# lep (Signal peptidase I), Bordetella pertussis [Q79GN3]

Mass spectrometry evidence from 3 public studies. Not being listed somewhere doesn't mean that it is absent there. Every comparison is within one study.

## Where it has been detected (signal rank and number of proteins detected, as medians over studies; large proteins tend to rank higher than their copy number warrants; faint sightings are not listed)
cultured cells; #740 of 1900 (2 studies, 500 to 970)

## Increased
Bordetella pertussis Tohama I cultured in Steiner-Scholte medium; hfq deletion vs wild type, both in iron-replete medium: quantified only in hfq mutant iron-replete (n=4)
Bordetella pertussis Tohama I cultured in Steiner-Scholte medium; iron-depleted vs iron-replete medium, wild type: quantified only in WT iron-depleted (n=4)